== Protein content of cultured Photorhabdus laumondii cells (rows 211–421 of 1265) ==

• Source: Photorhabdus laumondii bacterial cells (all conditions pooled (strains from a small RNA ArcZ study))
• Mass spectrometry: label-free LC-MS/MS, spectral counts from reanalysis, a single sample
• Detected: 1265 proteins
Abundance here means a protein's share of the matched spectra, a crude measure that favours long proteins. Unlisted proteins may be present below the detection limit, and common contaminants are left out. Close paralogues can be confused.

symbol,description,abundance (%)
tssH,Type VI secretion system ATPase TssH,0.12
glnS,Glutamine--tRNA ligase,0.12
rpsJ,Small ribosomal subunit protein uS10,0.12
GPY51_15610,Aldehyde dehydrogenase family protein,0.12
fabB,3-oxoacyl-[acyl-carrier-protein] synthase 1,0.12
rpsP,Small ribosomal subunit protein bS16,0.12
GPY51_21835,Carbon-nitrogen hydrolase family protein,0.12
accC,Biotin carboxylase,0.12
ushA,Bifunctional UDP-sugar hydrolase/5'-nucleotidase,0.12
GPY51_11160,Efflux pump membrane transporter,0.12
GPY51_04790,Autotransporter domain-containing protein,0.12
malE,Maltodextrin-binding protein,0.12
iolD,"3D-(3,5/4)-trihydroxycyclohexane-1,2-dione acylhydrolase (Decyclizing)",0.12
GPY51_03490,"2-hydroxyhepta-2,4-diene-1,7-dioate isomerase",0.12
GPY51_20790,Aminotransferase class I/II-fold pyridoxal phosphate-dependent enzyme,0.12
nuoC,NADH-quinone oxidoreductase subunit C/D,0.12
asnS,Asparagine--tRNA ligase,0.12
folA,Dihydrofolate reductase,0.11
GPY51_11165,Efflux RND transporter periplasmic adaptor subunit,0.11
sdhB,Succinate dehydrogenase iron-sulfur subunit,0.11
acpP,Acyl carrier protein,0.11
add,Adenosine deaminase,0.11
grpE,Protein GrpE,0.11
thrS,Threonine--tRNA ligase,0.11
trxB,Thioredoxin reductase,0.11
asd,Aspartate-semialdehyde dehydrogenase,0.11
hisS,Histidine--tRNA ligase,0.11
hflK,Protein HflK,0.11
ffh,Signal recognition particle protein,0.11
hutU,Urocanate hydratase,0.11
hcp,Type VI secretion system tube protein Hcp,0.11
clpA,ATP-dependent Clp protease ATP-binding subunit ClpA,0.11
tyrS,Tyrosine--tRNA ligase,0.11
GPY51_15775,Dihydrolipoamide acetyltransferase component of pyruvate dehydrogenase complex,0.11
secB,Protein-export protein SecB,0.11
glmU,Bifunctional protein GlmU,0.11
fadB,Fatty acid oxidation complex subunit alpha,0.11
lepA,Elongation factor 4,0.11
rplD,Large ribosomal subunit protein uL4,0.11
GPY51_12675,Glutamate dehydrogenase,0.11
ppiB,Peptidyl-prolyl cis-trans isomerase,0.11
GPY51_07720,Glutamine synthetase,0.11
srmB,ATP-dependent RNA helicase SrmB,0.1
rbfA,Ribosome-binding factor A,0.1
GPY51_18835,Isocitrate/isopropylmalate dehydrogenase family protein,0.1
treC,"Alpha,alpha-phosphotrehalase",0.1
rlmKL,Ribosomal RNA large subunit methyltransferase K/L,0.1
surA,Chaperone SurA,0.1
ghrA,Glyoxylate/hydroxypyruvate reductase A,0.1
tldD,Metalloprotease TldD,0.1
iscS,Cysteine desulfurase IscS,0.1
hemX,Uroporphyrinogen-III C-methyltransferase,0.1
truB,tRNA pseudouridine synthase B,0.1
rplY,Large ribosomal subunit protein bL25,0.1
rplQ,Large ribosomal subunit protein bL17,0.099
dacA,serine-type D-Ala-D-Ala carboxypeptidase,0.099
ptsI,Phosphoenolpyruvate-protein phosphotransferase,0.099
rpsI,Small ribosomal subunit protein uS9,0.099
ilvI,Acetolactate synthase,0.099
dkgA,"2,5-didehydrogluconate reductase DkgA",0.099
GPY51_00370,IS1634-like element ISPlu4 family transposase,0.099
GPY51_11310,Protein QmcA,0.099
upp,Uracil phosphoribosyltransferase,0.099
rpsE,Small ribosomal subunit protein uS5,0.099
GPY51_15600,FAD-dependent oxidoreductase,0.096
maeA,NAD-dependent malic enzyme,0.096
rpsO,Small ribosomal subunit protein uS15,0.096
gstA,Glutathione transferase GstA,0.096
pgi,Glucose-6-phosphate isomerase,0.096
trpS,Tryptophan--tRNA ligase,0.096
rplN,Large ribosomal subunit protein uL14,0.096
ansB,asparaginase,0.096
GPY51_05545,30S ribosomal protein S12 methylthiotransferase accessory factor YcaO,0.096
sodA,Superoxide dismutase,0.096
rpsS,Small ribosomal subunit protein uS19,0.096
GPY51_02715,ATP-grasp domain-containing protein,0.096
fepE,LPS O-antigen length regulator,0.096
greA,Transcription elongation factor GreA,0.092
ftsY,Signal recognition particle receptor FtsY,0.092
acs,Acetyl-coenzyme A synthetase,0.092
metK,S-adenosylmethionine synthase,0.092
rpsK,Small ribosomal subunit protein uS11,0.092
mmsA,methylmalonate-semialdehyde dehydrogenase (CoA acylating),0.092
rnr,Ribonuclease R,0.092
GPY51_17930,Uridine phosphorylase,0.092
rplK,Large ribosomal subunit protein uL11,0.092
accD,Acetyl-coenzyme A carboxylase carboxyl transferase subunit beta,0.092
skp,Chaperone protein Skp,0.092
gorA,Glutathione reductase,0.092
rpsM,Small ribosomal subunit protein uS13,0.089
gcvT,Aminomethyltransferase,0.089
GPY51_18695,Uncharacterized protein,0.089
uvrA,UvrABC system protein A,0.089
apt,Adenine phosphoribosyltransferase,0.089
GPY51_18325,Uncharacterized protein,0.089
proA,Gamma-glutamyl phosphate reductase,0.089
bamB,Outer membrane protein assembly factor BamB,0.089
tpiA,Triosephosphate isomerase,0.089
cysQ,"3'(2'),5'-bisphosphate nucleotidase CysQ",0.089
GPY51_11220,Nucleoid-associated protein GPY51_11220,0.089
GPY51_00355,MBL fold metallo-hydrolase,0.089
rnk,Regulator of nucleoside diphosphate kinase,0.089
rpsT,Small ribosomal subunit protein bS20,0.089
nusG,Transcription termination/antitermination protein NusG,0.089
map,Methionine aminopeptidase,0.085
infC,Translation initiation factor IF-3,0.085
GPY51_13225,Pyocin immunity protein,0.085
hinT,Purine nucleoside phosphoramidase,0.085
lpxA,Acyl-[acyl-carrier-protein]--UDP-N-acetylglucosamine O-acyltransferase,0.085
GPY51_03270,Antibiotic biosynthesis monooxygenase,0.085
GPY51_03000,PTS system glucose-specific EIIA component,0.085
cra,Catabolite repressor/activator,0.085
mreB,Cell shape-determining protein MreB,0.085
GPY51_18665,Glycerol-3-phosphate dehydrogenase,0.085
GPY51_20545,Carboxy terminal-processing peptidase,0.085
lsrF,"3-hydroxy-5-phosphonooxypentane-2,4-dione thiolase",0.085
fbaB,fructose-bisphosphate aldolase,0.082
pdxJ,Pyridoxine 5'-phosphate synthase,0.082
nadB,L-aspartate oxidase,0.082
GPY51_02340,Putative NAD(P)H nitroreductase,0.082
rapA,RNA polymerase-associated protein RapA,0.082
aroK,Shikimate kinase 1,0.082
hpaD,"3,4-dihydroxyphenylacetate 2,3-dioxygenase",0.082
GPY51_07590,Oxidative stress defense protein,0.082
topA,DNA topoisomerase 1,0.082
rfaD,ADP-L-glycero-D-manno-heptose-6-epimerase,0.082
rpmC,Large ribosomal subunit protein uL29,0.082
gshB,Glutathione synthetase,0.078
glpQ,glycerophosphodiester phosphodiesterase,0.078
mtnN,5'-methylthioadenosine/S-adenosylhomocysteine nucleosidase,0.078
pntA,NAD(P) transhydrogenase subunit alpha,0.078
arnA,Bifunctional polymyxin resistance protein ArnA,0.078
mrcB,Penicillin-binding protein 1B,0.078
GPY51_06520,DUF1471 domain-containing protein,0.078
hldE,Bifunctional protein HldE,0.078
GPY51_00710,Probable ATP-binding protein YbiT,0.078
crp,Catabolite activator protein,0.078
argH,Argininosuccinate lyase,0.074
deoD,Purine nucleoside phosphorylase DeoD-type,0.074
deoC,Deoxyribose-phosphate aldolase,0.074
dapD,"2,3,4,5-tetrahydropyridine-2,6-dicarboxylate N-succinyltransferase",0.074
GPY51_15395,Phospho-2-dehydro-3-deoxyheptonate aldolase,0.074
frr,Ribosome-recycling factor,0.074
GPY51_00955,Iron-regulated protein,0.074
astD,N-succinylglutamate 5-semialdehyde dehydrogenase,0.074
murA,UDP-N-acetylglucosamine 1-carboxyvinyltransferase,0.074
rsmC,Ribosomal RNA small subunit methyltransferase C,0.074
ackA,Acetate kinase,0.074
GPY51_12595,Uncharacterized protein,0.074
GPY51_20635,Regulatory protein RecX,0.074
GPY51_15390,Alpha/beta fold hydrolase,0.074
elbB,Glyoxalase,0.074
fabZ,3-hydroxyacyl-[acyl-carrier-protein] dehydratase FabZ,0.074
mprA,Transcriptional repressor MprA,0.074
nuoF,NADH-quinone oxidoreductase subunit F,0.074
hutH,Histidine ammonia-lyase,0.074
murE,"UDP-N-acetylmuramoyl-L-alanyl-D-glutamate--2,6-diaminopimelate ligase",0.071
GPY51_01100,thioredoxin-dependent peroxiredoxin,0.071
cynS,Cyanate hydratase,0.071
speA,Biosynthetic arginine decarboxylase,0.071
mukB,Chromosome partition protein MukB,0.071
ispG,4-hydroxy-3-methylbut-2-en-1-yl diphosphate synthase (flavodoxin),0.071
nqrA,Na(+)-translocating NADH-quinone reductase subunit A,0.071
GPY51_03110,Alpha-2-macroglobulin,0.071
tyrA,T-protein,0.071
uspA,Universal stress protein,0.071
GPY51_10405,S8 family serine peptidase,0.071
zwf,Glucose-6-phosphate 1-dehydrogenase,0.071
GPY51_12370,Transcriptional regulator,0.071
dksA,RNA polymerase-binding transcription factor DksA,0.071
argG,Argininosuccinate synthase,0.071
kdsA,2-dehydro-3-deoxyphosphooctonate aldolase,0.071
selD,"Selenide, water dikinase",0.071
fbp,"Fructose-1,6-bisphosphatase class 1",0.071
rpoZ,DNA-directed RNA polymerase subunit omega,0.071
tdh,L-threonine 3-dehydrogenase,0.067
rpsU,Small ribosomal subunit protein bS21,0.067
rhlE,ATP-dependent RNA helicase RhlE,0.067
hrpA,RNA helicase,0.067
rodZ,Cytoskeleton protein RodZ,0.067
rpmF,Large ribosomal subunit protein bL32,0.067
GPY51_01920,ABC transporter substrate-binding protein,0.067
rbsB,Ribose import binding protein RbsB,0.067
GPY51_09720,Glutathionylspermidine synthase pre-ATP-grasp-like domain-containing protein,0.067
GPY51_18845,Homocitrate synthase,0.067
nrdB,ribonucleoside-diphosphate reductase,0.067
mutS,DNA mismatch repair protein MutS,0.067
GPY51_06790,Bifunctional aspartokinase/homoserine dehydrogenase,0.067
GPY51_16900,Phage tail protein,0.067
GPY51_20275,Aminotransferase class III-fold pyridoxal phosphate-dependent enzyme,0.067
hutG,Formimidoylglutamase,0.067
cspE,Transcription antiterminator/RNA stability regulator CspE,0.067
queC,7-cyano-7-deazaguanine synthase,0.067
GPY51_20125,PAS domain-containing protein,0.067
prfC,Peptide chain release factor 3,0.067
secD,Protein translocase subunit SecD,0.067
GPY51_20120,Helix-turn-helix transcriptional regulator,0.067
GPY51_20890,Bacterioferritin,0.064
GPY51_03485,"2-hydroxyhepta-2,4-diene-1,7-dioate isomerase",0.064
GPY51_13675,DUF3383 family protein,0.064
pgl,6-phosphogluconolactonase,0.064
hemL,"Glutamate-1-semialdehyde 2,1-aminomutase",0.064
GPY51_16165,Immunity protein,0.064
ribE,"6,7-dimethyl-8-ribityllumazine synthase",0.064
GPY51_19940,Virulence protein,0.064
purU,Formyltetrahydrofolate deformylase,0.064
anmK,Anhydro-N-acetylmuramic acid kinase,0.064
cgtA,GTPase Obg,0.064
pxpA,5-oxoprolinase subunit A,0.064
ispB,Octaprenyl diphosphate synthase,0.064
cysS,Cysteine--tRNA ligase,0.064